**Effect of alternative oxidase expression on the proteome of COX4-deficient human HEK293 cells**

HEK293 cells lacking both isoforms of COX4 cannot assemble cytochrome c oxidase (complex IV) and show a secondary loss of complex I. Alternative oxidase from Aspergillus nidulans was stably expressed in these cells to restore electron flow from ubiquinol to oxygen, bypassing complexes III and IV. Whole-cell proteomes of knockout cells with and without the enzyme were compared by label-free mass spectrometry.

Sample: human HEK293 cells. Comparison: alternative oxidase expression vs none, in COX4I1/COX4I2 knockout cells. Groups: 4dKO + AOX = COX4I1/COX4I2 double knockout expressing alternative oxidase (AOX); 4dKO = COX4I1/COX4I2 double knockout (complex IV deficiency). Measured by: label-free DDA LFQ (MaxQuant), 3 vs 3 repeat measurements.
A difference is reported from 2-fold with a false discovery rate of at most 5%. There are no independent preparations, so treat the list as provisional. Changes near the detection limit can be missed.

Of 5852 proteins compared, 43 were higher and 9 lower in “4dKO + AOX” than in “4dKO”.

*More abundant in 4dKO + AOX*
{"gene_name": "DDX28", "name": "Probable ATP-dependent RNA helicase DDX28", "factor": "15×", "consistent_replicates": "3/3"}
{"gene_name": "MT-CO2", "name": "Cytochrome c oxidase subunit 2", "factor": "15×", "consistent_replicates": "3/3"}
{"gene_name": "NDUFA12", "name": "NADH dehydrogenase [ubiquinone] 1 alpha subcomplex subunit 12", "factor": "8.5×", "consistent_replicates": "3/3"}
{"gene_name": "NDUFA2", "name": "NADH dehydrogenase [ubiquinone] 1 alpha subcomplex subunit 2", "factor": "6.2×", "consistent_replicates": "3/3"}
{"gene_name": "NDUFB9", "name": "NADH dehydrogenase [ubiquinone] 1 beta subcomplex subunit 9", "factor": "6.1×", "consistent_replicates": "3/3"}
{"gene_name": "NDUFS6", "name": "NADH dehydrogenase [ubiquinone] iron-sulfur protein 6, mitochondrial", "factor": "5.8×", "consistent_replicates": "3/3"}
{"gene_name": "GTPBP10", "name": "GTP-binding protein 10", "factor": "5.2×", "consistent_replicates": "3/3"}
{"gene_name": "NDUFS4", "name": "NADH dehydrogenase [ubiquinone] iron-sulfur protein 4, mitochondrial", "factor": "4.5×", "consistent_replicates": "3/3"}
{"gene_name": "NDUFS1", "name": "NADH-ubiquinone oxidoreductase 75 kDa subunit, mitochondrial", "factor": "4.4×", "consistent_replicates": "3/3"}
{"gene_name": "NDUFB7", "name": "NADH dehydrogenase [ubiquinone] 1 beta subcomplex subunit 7", "factor": "3.8×", "consistent_replicates": "3/3"}
{"gene_name": "TAX1BP1", "name": "Tax1-binding protein 1", "factor": "3.6×", "consistent_replicates": "3/3"}
{"gene_name": "NDUFV1", "name": "NADH dehydrogenase [ubiquinone] flavoprotein 1, mitochondrial", "factor": "3.6×", "consistent_replicates": "3/3"}
{"gene_name": "MT-ND4", "name": "NADH-ubiquinone oxidoreductase chain 4", "factor": "3.5×", "consistent_replicates": "3/3"}
{"gene_name": "TCAF1", "name": "TRPM8 channel-associated factor 1", "factor": "3.4×", "consistent_replicates": "3/3"}
{"gene_name": "NDUFC2/NDUFC2-KCTD14", "name": "NADH dehydrogenase [ubiquinone] 1 subunit C2", "factor": "3.4×", "consistent_replicates": "3/3"}
{"gene_name": "COX19", "name": "Cytochrome c oxidase assembly protein COX19", "factor": "3.3×", "consistent_replicates": "3/3"}
{"gene_name": "NDUFS5", "name": "NADH dehydrogenase [ubiquinone] iron-sulfur protein 5", "factor": "3.1×", "consistent_replicates": "3/3"}
{"gene_name": "MRPS33", "name": "Small ribosomal subunit protein mS33", "factor": "3×", "consistent_replicates": "3/3"}
{"gene_name": "TMEM59", "name": "Transmembrane protein 59", "factor": "3×", "consistent_replicates": "3/3"}
{"gene_name": "NDUFA10", "name": "NADH dehydrogenase [ubiquinone] 1 alpha subcomplex subunit 10, mitochondrial", "factor": "2.9×", "consistent_replicates": "3/3"}
{"gene_name": "NDUFB4", "name": "NADH dehydrogenase [ubiquinone] 1 beta subcomplex subunit 4", "factor": "2.8×", "consistent_replicates": "3/3"}
{"gene_name": "NDUFV2", "name": "NADH dehydrogenase [ubiquinone] flavoprotein 2, mitochondrial", "factor": "2.8×", "consistent_replicates": "3/3"}
{"gene_name": "NDUFA13", "name": "NADH dehydrogenase [ubiquinone] 1 alpha subcomplex subunit 13", "factor": "2.8×", "consistent_replicates": "3/3"}
{"gene_name": "NDUFC1", "name": "NADH dehydrogenase [ubiquinone] 1 subunit C1, mitochondrial", "factor": "2.7×", "consistent_replicates": "3/3"}
{"gene_name": "NDUFB5", "name": "NADH dehydrogenase [ubiquinone] 1 beta subcomplex subunit 5, mitochondrial", "factor": "2.5×", "consistent_replicates": "3/3"}
{"gene_name": "MRPL3", "name": "Large ribosomal subunit protein uL3m", "factor": "2.4×", "consistent_replicates": "3/3"}
{"gene_name": "FTL", "name": "Ferritin light chain", "factor": "2.3×", "consistent_replicates": "3/3"}
{"gene_name": "CREG1", "name": "Protein CREG1", "factor": "2.3×", "consistent_replicates": "3/3"}
{"gene_name": "FTH1", "name": "Ferritin heavy chain", "factor": "2.3×", "consistent_replicates": "3/3"}
{"gene_name": "USP33", "name": "Ubiquitin carboxyl-terminal hydrolase 33", "factor": "2.2×", "consistent_replicates": "3/3"}
{"gene_name": "DLD", "name": "Dihydrolipoyl dehydrogenase, mitochondrial", "factor": "2.2×", "consistent_replicates": "3/3"}
{"gene_name": "BMPR2", "name": "Bone morphogenetic protein receptor type-2", "factor": "2.2×", "consistent_replicates": "3/3"}
{"gene_name": "MRPL57", "name": "Large ribosomal subunit protein mL63", "factor": "2.1×", "consistent_replicates": "3/3"}
{"gene_name": "MRPL43", "name": "Large ribosomal subunit protein mL43", "factor": "2.1×", "consistent_replicates": "3/3"}
{"gene_name": "IFITM3", "name": "Interferon-induced transmembrane protein 3", "factor": "2.1×", "consistent_replicates": "3/3"}
{"gene_name": "MRPS18A", "name": "Large ribosomal subunit protein mL66", "factor": "2.1×", "consistent_replicates": "3/3"}
{"gene_name": "SQSTM1", "name": "Sequestosome-1", "factor": "2.1×", "consistent_replicates": "3/3"}
{"gene_name": "TMF1", "name": "TATA element modulatory factor", "factor": "2.1×", "consistent_replicates": "3/3"}
{"gene_name": "BOD1", "name": "Biorientation of chromosomes in cell division protein 1", "factor": "2.1×", "consistent_replicates": "3/3"}
{"gene_name": "MRPS7", "name": "Small ribosomal subunit protein uS7m", "factor": "2.1×", "consistent_replicates": "3/3"}
{"gene_name": "COX5B", "name": "Cytochrome c oxidase subunit 5B, mitochondrial", "factor": "2×", "consistent_replicates": "3/3"}
{"gene_name": "ITM2C", "name": "Integral membrane protein 2C", "factor": "2×", "consistent_replicates": "3/3"}
{"gene_name": "MRPL14", "name": "Large ribosomal subunit protein uL14m", "factor": "2×", "consistent_replicates": "3/3"}

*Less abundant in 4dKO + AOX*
{"symbol": "COQ8B", "protein_name": "Atypical kinase COQ8B, mitochondrial", "factor": "10×", "consistent_replicates": "2/2"}
{"symbol": "SERPINB2", "protein_name": "Plasminogen activator inhibitor 2", "factor": "9.3×", "consistent_replicates": "3/3"}
{"symbol": "NES", "protein_name": "Nestin", "factor": "8.1×", "consistent_replicates": "3/3"}
{"symbol": "CCN1", "protein_name": "CCN family member 1", "factor": "5.8×", "consistent_replicates": "3/3"}
{"symbol": "MRC2", "protein_name": "C-type mannose receptor 2", "factor": "3.3×", "consistent_replicates": "3/3"}
{"symbol": "FLNC", "protein_name": "Filamin-C", "factor": "3.2×", "consistent_replicates": "3/3"}
{"symbol": "SDHAF2", "protein_name": "Succinate dehydrogenase assembly factor 2, mitochondrial", "factor": "3×", "consistent_replicates": "3/3"}
{"symbol": "MYOF", "protein_name": "Myoferlin", "factor": "2.5×", "consistent_replicates": "3/3"}
{"symbol": "MELTF", "protein_name": "Melanotransferrin", "factor": "2.5×", "consistent_replicates": "3/3"}

The rises are dominated by complex I subunits from across the enzyme (NDUFS1, NDUFV1, NDUFA12, NDUFB9 and others), together with mitochondrial ribosomal proteins and the mitoribosome assembly factors DDX28 and GTPBP10, which points to restored mitochondrial translation. MT-CO2 increases from a very low level, even though complex IV remains unassembled without COX4. Some decreases in non-mitochondrial proteins such as FLNC, MYOF and CCN1 may stem from the separate selection of the transfected line rather than from the enzyme itself. The three replicates per line are technical repeats of a single sample, so they do not capture biological variation.